Title: Cavia porcellus Pgls, 6-phosphogluconolactonase

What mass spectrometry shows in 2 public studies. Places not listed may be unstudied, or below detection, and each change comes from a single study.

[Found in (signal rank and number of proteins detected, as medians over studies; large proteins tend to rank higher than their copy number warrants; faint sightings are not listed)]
• cochlea — rank 240 of 1300 (1 study)
• choroid — rank 1000 of 6700 (1 study)
• sclera — rank 1300 of 6100 (1 study)
• retina — rank 1600 of 6600 (1 study)